Title: Dennd4a, DENN domain containing 4A, Mus musculus

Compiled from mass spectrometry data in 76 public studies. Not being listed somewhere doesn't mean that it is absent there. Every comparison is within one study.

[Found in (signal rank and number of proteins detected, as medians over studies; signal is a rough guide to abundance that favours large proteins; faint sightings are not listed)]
reticulocytes — no. 740 of 2500 (1 study)
B cells — no. 2200 of 7000 (2 studies, 900 to 3500)
activated B cells — no. 2800 of 7800 (2 studies, 2400 to 3300)
induced regulatory T cells — no. 2000 of 3800 (1 study)
CD8+ T cells — no. 3200 of 7700 (3 studies, 3200 to 4500)
peritoneal macrophages — no. 3300 of 6800 (1 study)
lung fibroblasts — no. 3400 of 7100 (1 study)
cytotoxic T cells — no. 3300 of 6600 (5 studies, 2700 to 4100)
peritoneal exudate cells — no. 2800 of 4700 (1 study)
striatum — no. 3000 of 5100 (1 study)
lung neutrophils — no. 2700 of 4200 (1 study)
midbrain — no. 3000 of 5100 (1 study)
primary neurons — no. 4100 of 9200 (1 study)
mast cells — no. 3500 of 6600 (1 study)
prefrontal cortex — no. 3400 of 6200 (1 study)
bone marrow-derived macrophages — no. 3400 of 6200 (2 studies, 2700 to 4200)
cultured microglia — no. 3700 of 7000 (1 study)
microglia — no. 3400 of 5800 (2 studies, 3300 to 3500)
cortical neurons — no. 3500 of 5900 (2 studies, 1800 to 5200)
retina — no. 3100 of 4800 (1 study)
lymph node T cells — no. 3800 of 7000 (1 study)
liver — no. 4200 of 7900 (7 studies, 2600 to 6000)
Ba/F3 cells — no. 3700 of 5700 (1 study)
N9 microglia — no. 3900 of 6300 (1 study)
thalamus — no. 4600 of 8800 (1 study)
IMG microglial cells — no. 4200 of 7300 (1 study)
Th17 cells — no. 3900 of 6000 (1 study)
blood progenitor cells — no. 4500 of 8300 (1 study)
brain — no. 4000 of 6300 (8 studies, middle half 3300 to 4200)
hippocampus — no. 4700 of 8000 (2 studies)
kidney — no. 5500 of 11000 (1 study)
kidney glomerulus — no. 5200 of 8800 (1 study)
fibroblasts — no. 4900 of 7900 (1 study)
Th2 cells — no. 4700 of 7200 (2 studies, 4700 to 4800)
bone marrow inflammatory monocytes — no. 4600 of 6700 (1 study)
BV-2 cells — no. 5500 of 8100 (1 study)
embryonic fibroblasts — no. 6000 of 9000 (1 study)

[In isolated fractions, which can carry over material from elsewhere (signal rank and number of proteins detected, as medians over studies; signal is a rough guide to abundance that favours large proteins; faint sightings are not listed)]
cerebral cortex, synaptoneurosomes — no. 2400 of 8600 (1 study)

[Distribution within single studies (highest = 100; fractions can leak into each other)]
cultured microglia 100, BV-2 cells 27, microglia 21
brain 100, liver 74, kidney 48

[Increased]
LPS + IL-4 stimulation vs naive — primary B cells from mouse lymph nodes, activated in culture — 2.5× (n=3)
LPS and IL-4 (24 h) vs naive — CD19+ B cells sorted from lymph nodes of adult C57BL/6 mice — 1.7× (n=3)
TLR9 ligand added vs none, in wild-type B cells stimulated with anti-IgM and anti-CD40 — splenic CD23+ B cells from mice, purified and stimulated in vitro — 2.6× (n=4)
TLR9 ligand added vs none, in Rock1 knockout B cells stimulated with anti-IgM and anti-CD40 — splenic CD23+ B cells from mice, purified and stimulated in vitro — 2.8× (n=4)
anti-CD40 (40 h) vs naive — B cells purified from lymph nodes of adult C57BL/6 mice — 1.8× (n=3)
anti-CD40 + IL-4 (40 h) vs naive — B cells purified from lymph nodes of adult C57BL/6 mice — 2.4× (n=3)
anti-IgM + anti-CD40 (40 h) vs naive — B cells purified from lymph nodes of adult C57BL/6 mice — 3.3× (n=3)
Candida albicans infection (5 days) vs PBS injection — flow-sorted bone marrow neutrophils of adult mice — 1.8× (n=3)
4 weeks vs 1 week of age — brain of C57BL/6J mice — 1.8× (n=9)
CD3/CD28 activation for 48 h vs non-stimulated, empty vector — primary CD4+ T cells from mice transduced with an empty vector — 2× (n=4)
CD3/CD28 stimulation for 48 h vs not stimulated, Foxk1 knockout — CD8+ T cells from wild-type mice — 5.4× (n=4)
Usp30 knockout vs wild type, IL-2 maintained — in vitro activated cytotoxic T lymphocytes from mouse, maintained in IL-2 — 1.5× (n=4)
Usp30 knockout vs wild type, both restimulated with anti-CD3 for 4.5 h plus cycloheximide — in vitro activated cytotoxic T lymphocytes from mouse, maintained in IL-2 — 1.5× (n=4)
Elp3 knockout vs control, both with 50 nM rapamycin — mouse EPP2 pancreatic cancer cells with doxycycline-induced Cas9 — 1.5× (n=5)
cyclopiazonic acid (36 h) vs untreated — cranial motor neurons induced from mouse embryonic stem cells — 1.3× (n=2)
day 4 neutrophils vs day 0 progenitors, control cells — neutrophils differentiated from mouse Hoxb8 cells for 4 days vs mouse Hoxb8 cell-derived progenitors, before differentiation — 2.6× (n=3)

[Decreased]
CYLD-deficient vs wild-type, day 4 of reprogramming — mouse embryonic fibroblasts and early iPSC colonies during reprogramming with Yamanaka factors — 1.7× (n=3)
Slc6a6 (TauT) knockout vs wild type — Lin-negative leukemia stem cells sorted from spleens of leukemic mice — 2.4× (n=5)
low arginine vs normal arginine medium, both with DMSO — mouse MBEC4 brain microvascular endothelial cells — 1.8× (n=3)
GCN2iB vs DMSO, in normal arginine medium — mouse MBEC4 brain microvascular endothelial cells — 1.5× (n=3)

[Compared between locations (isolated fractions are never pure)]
isolated brain endothelial cells vs full brain tissue — Mus musculus — quantified only in Full brain (n=4)
kidney vs brain — Mus musculus — 2.1× lower (n=2)
kidney vs liver, ZT4 — Mus musculus nuclear extract — quantified only in Liver ZT4 (n=3)
kidney vs liver, ZT7 — Mus musculus nuclear extract — quantified only in Liver ZT7 (n=3)
liver vs brain — Mus musculus — 1.4× lower (n=2)
lung vs liver, ZT7 — Mus musculus nuclear extract — 2.5× lower (n=3)

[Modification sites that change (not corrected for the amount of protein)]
S1016 phosphorylation (E9Q8V6): JAK2 V617F vs wild-type JAK2, both untreated — mouse Ba/F3 pro-B cells expressing JAK2 — quantified only in WT untreated (n=4)
S1016 phosphorylation (E9Q8V6): HBSS starvation (1 h) vs fed DMEM, in ULK1-re-expressing cells — ULK1/ULK2 double knockout mouse embryonic fibroblasts — 1.5× lower (n=5)
S1053 phosphorylation (E9Q8V6): pilocarpine-induced status epilepticus vs mock treatment, both 4 h after, diazepam given to both — hippocampus of adult male C57BL/6N mice — 1.3× higher (n=4)
S1080 phosphorylation (E9Q8V6): JAK2 V617F vs wild-type JAK2, both untreated — mouse Ba/F3 pro-B cells expressing JAK2 — quantified only in V617F untreated (n=4)
S1080 phosphorylation (E9Q8V6): ruxolitinib and EPO vs EPO alone, wild-type JAK2 — mouse Ba/F3 pro-B cells expressing JAK2 — quantified only in WT RUX+EPO (n=4)
S1080 phosphorylation (E9Q8V6): HBSS starvation (1 h) vs fed DMEM, in ULK1-re-expressing cells — ULK1/ULK2 double knockout mouse embryonic fibroblasts — 1.6× lower (n=5)
S1080 phosphorylation (E9Q8V6): 32 °C vs 37 °C, both in 350 mOsm/l medium — quiescent primary lung fibroblasts from mice, grown to confluence in culture — 1.4× higher (n=2)
S1099 phosphorylation (E9Q8V6): JAK2 V617F vs wild-type JAK2, both untreated — mouse Ba/F3 pro-B cells expressing JAK2 — 2.6× higher (n=4)
S1100 phosphorylation (E9Q8V6): TNF vs untreated, both unstimulated — mouse 3T3-L1 adipocytes differentiated in culture — 2× lower (n=4)
S1117 phosphorylation (E9Q8V6): quizartinib (24 h) vs untreated — mouse Ba/F3 cells expressing FLT3-ITD with the insertion in the juxtamembrane domain — 2× lower (n=4)
S1151 phosphorylation (E9Q8V6): TNF vs untreated, both unstimulated — mouse 3T3-L1 adipocytes differentiated in culture — 3.9× lower (n=4)
S1151 phosphorylation (E9Q8V6): Ybx1 shRNA knockdown vs non-targeting shRNA — mouse Ba/F3 pro-B cells expressing JAK2 V617F — 3.3× lower (n=4)
S1151 and/or S1152 phosphorylation (E9Q8V6): 4OHT induction of cRAF-ErT2 (2 h) vs non-induced, both with DMSO — Erk1-knockout, Erk2-null mouse embryonic stem cells expressing analogue-sensitive Erk2 Q103A and inducible cRAF-ErT2 — 3.4× higher (n=3)
S1152 phosphorylation (E9Q8V6): insulin (100 nM, 10 min) vs no insulin, in control cells — mouse 3T3-L1 adipocytes differentiated in culture — 2× higher (n=6)
S1152 phosphorylation (E9Q8V6): TNF vs untreated, both insulin-stimulated — mouse 3T3-L1 adipocytes differentiated in culture — 1.6× lower (n=4)
S1152 phosphorylation (E9Q8V6): EPO vs untreated, wild-type JAK2 — mouse Ba/F3 pro-B cells expressing JAK2 — 3.3× higher (n=4)
S1152 phosphorylation (E9Q8V6): ruxolitinib and EPO vs EPO alone, wild-type JAK2 — mouse Ba/F3 pro-B cells expressing JAK2 — 3× lower (n=4)
S1154 phosphorylation (E9Q8V6): ruxolitinib and EPO vs EPO alone, wild-type JAK2 — mouse Ba/F3 pro-B cells expressing JAK2 — 3.1× lower (n=4)
S1194 phosphorylation (E9Q8V6): JAK2 V617F vs wild-type JAK2, both untreated — mouse Ba/F3 pro-B cells expressing JAK2 — 1.5× higher (n=4)
S1194 phosphorylation (E9Q8V6): EPO vs untreated, wild-type JAK2 — mouse Ba/F3 pro-B cells expressing JAK2 — 3.2× higher (n=4)
S1194 phosphorylation (E9Q8V6): ruxolitinib and EPO vs EPO alone, wild-type JAK2 — mouse Ba/F3 pro-B cells expressing JAK2 — 3.9× lower (n=4)
S1194 phosphorylation (E9Q8V6): 32 °C vs 37 °C, both in 350 mOsm/l medium — quiescent primary lung fibroblasts from mice, grown to confluence in culture — 1.7× lower (n=2)
S1196 phosphorylation (E9Q8V6): JAK2 V617F vs wild-type JAK2, both untreated — mouse Ba/F3 pro-B cells expressing JAK2 — quantified only in V617F untreated (n=4)
S1196 phosphorylation (E9Q8V6): ruxolitinib and EPO vs EPO alone, wild-type JAK2 — mouse Ba/F3 pro-B cells expressing JAK2 — 3.7× lower (n=4)
S1225 phosphorylation (E9Q8V6): insulin stimulation vs no insulin, both untreated — 3T3-L1 adipocytes differentiated in culture from fibroblasts — 1.7× higher (n=4)
S1225 phosphorylation (E9Q8V6): insulin (100 nM, 10 min) vs no insulin, in control cells — mouse 3T3-L1 adipocytes differentiated in culture — 1.8× higher (n=6)
S1225 phosphorylation (E9Q8V6): chronic insulin vs untreated, both insulin-stimulated — mouse 3T3-L1 adipocytes differentiated in culture — 2.4× lower (n=4)
S1225 phosphorylation (E9Q8V6): TNF vs untreated, both insulin-stimulated — mouse 3T3-L1 adipocytes differentiated in culture — 1.7× lower (n=4)
S1225 phosphorylation (E9Q8V6): EPO vs untreated, wild-type JAK2 — mouse Ba/F3 pro-B cells expressing JAK2 — 1.6× higher (n=4)
S1561 phosphorylation (E9Q8V6): JAK2 V617F vs wild-type JAK2, both untreated — mouse Ba/F3 pro-B cells expressing JAK2 — quantified only in WT untreated (n=4)
S1561 phosphorylation (E9Q8V6): EPO vs untreated, wild-type JAK2 — mouse Ba/F3 pro-B cells expressing JAK2 — 1.7× higher (n=4)
S1561 phosphorylation (E9Q8V6): ruxolitinib and EPO vs EPO alone, wild-type JAK2 — mouse Ba/F3 pro-B cells expressing JAK2 — 2.2× lower (n=4)
S1584 phosphorylation (E9Q8V6): insulin (100 nM, 10 min) vs no insulin, in dexamethasone-treated cells — mouse 3T3-L1 adipocytes differentiated in culture — 3.8× higher (n=4)
S1584 phosphorylation (E9Q8V6): insulin (100 nM, 10 min) vs no insulin, in MPQ-treated cells — mouse 3T3-L1 adipocytes differentiated in culture — quantified only in MPQ insulin (n=4)
S1584 phosphorylation (E9Q8V6): JAK2 V617F vs wild-type JAK2, both untreated — mouse Ba/F3 pro-B cells expressing JAK2 — quantified only in V617F untreated (n=4)
S1584 phosphorylation (E9Q8V6): EPO vs untreated, wild-type JAK2 — mouse Ba/F3 pro-B cells expressing JAK2 — quantified only in WT EPO (n=4)
S1584 phosphorylation (E9Q8V6): ruxolitinib and EPO vs EPO alone, wild-type JAK2 — mouse Ba/F3 pro-B cells expressing JAK2 — quantified only in WT EPO (n=4)
S1586 phosphorylation (E9Q8V6): EPO vs untreated, wild-type JAK2 — mouse Ba/F3 pro-B cells expressing JAK2 — 2× higher (n=4)
S1586 phosphorylation (E9Q8V6): ruxolitinib and EPO vs EPO alone, wild-type JAK2 — mouse Ba/F3 pro-B cells expressing JAK2 — 3.4× lower (n=4)
S1586 phosphorylation (E9Q8V6): 32 °C vs 37 °C, both in 350 mOsm/l medium — quiescent primary lung fibroblasts from mice, grown to confluence in culture — 1.3× lower (n=2)
S729 phosphorylation (E9Q8V6): JAK2 V617F vs wild-type JAK2, both untreated — mouse Ba/F3 pro-B cells expressing JAK2 — 2.6× lower (n=4)
S732 phosphorylation (E9Q8V6): BCNU and auranofin (2 h) vs untreated, both without insulin — 3T3-L1 adipocytes differentiated in culture from fibroblasts — 1.7× lower (n=4)
S732 phosphorylation (E9Q8V6): BCNU and auranofin (2 h) vs untreated, both stimulated with insulin — 3T3-L1 adipocytes differentiated in culture from fibroblasts — 2.1× lower (n=4)
S732 phosphorylation (E9Q8V6): ruxolitinib and EPO vs EPO alone, wild-type JAK2 — mouse Ba/F3 pro-B cells expressing JAK2 — 2.1× higher (n=4)
S732 phosphorylation (E9Q8V6): quizartinib (24 h) vs untreated — mouse Ba/F3 cells expressing FLT3-ITD with the insertion in the juxtamembrane domain — 1.6× higher (n=4)
S734 phosphorylation (E9Q8V6): JAK2 V617F vs wild-type JAK2, both untreated — mouse Ba/F3 pro-B cells expressing JAK2 — quantified only in WT untreated (n=4)
S734 phosphorylation (E9Q8V6): quizartinib (24 h) vs untreated — mouse Ba/F3 cells expressing FLT3-ITD with the insertion in the juxtamembrane domain — 2× higher (n=4)
S950 phosphorylation (E9Q8V6): Ybx1 shRNA knockdown vs non-targeting shRNA — mouse Ba/F3 pro-B cells expressing JAK2 V617F — quantified only in Ybx1 knockdown (n=4)
T1197 phosphorylation (E9Q8V6): EPO vs untreated, wild-type JAK2 — mouse Ba/F3 pro-B cells expressing JAK2 — 1.9× higher (n=4)
T1197 phosphorylation (E9Q8V6): ruxolitinib and EPO vs EPO alone, wild-type JAK2 — mouse Ba/F3 pro-B cells expressing JAK2 — 3.2× lower (n=4)
T1197 phosphorylation (E9Q8V6): 450 mOsm/l medium vs 350 mOsm/l control, both at 37 °C — quiescent primary lung fibroblasts from mice, grown to confluence in culture — 1.3× lower (n=2)
T1197 phosphorylation (E9Q8V6): 32 °C vs 37 °C, both in 350 mOsm/l medium — quiescent primary lung fibroblasts from mice, grown to confluence in culture — 2.1× lower (n=2)